**DNAJA1, DnaJ homolog subfamily A member 1, Bos taurus**

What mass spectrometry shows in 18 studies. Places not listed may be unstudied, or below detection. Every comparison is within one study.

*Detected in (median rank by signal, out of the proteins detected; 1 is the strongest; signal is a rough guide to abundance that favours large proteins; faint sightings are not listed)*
- myoblasts; #370 of 4800 (1 study)
- 4-6 cell embryo; #290 of 1600 (1 study)
- 8-12 cell embryo; #290 of 1600 (1 study)
- oocytes; #220 of 840 (1 study)
- MDBK cells (Bos taurus with Caprine alphaherpesvirus 1); #510 of 3100 (1 study)
- granulosa cells; #610 of 4100 (1 study)
- MDBK cells; #570 of 3100 (1 study)
- testis; #770 of 4400 (1 study)
- embryo; #500 of 1700 (1 study)
- blastocyst; #590 of 2200 (2 studies, 320 to 870)
- anterior pituitary; #870 of 3800 (1 study)
- cerebral cortex; #520 of 1200 (1 study)
- soft palate epithelial cells (Bos taurus with Foot-and-mouth disease virus); #750 of 2400 (1 study)
- arcuate nucleus; #1000 of 4300 (1 study)
- cumulus cells; #810 of 2100 (1 study)
- milk somatic cells; #790 of 1500 (1 study)
- rumen epithelium; #1100 of 3000 (1 study)
- corpus luteum; #1000 of 1700 (1 study)
- endometrial epithelial cells; #1100 of 1700 (1 study)
- kidney; #1900 of 5200 (1 study)

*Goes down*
- conventional differentiation medium vs undifferentiated myoblasts in myoblast medium [primary bovine myoblast lines derived from skeletal muscle and expanded in culture]: 2.1× (n=2)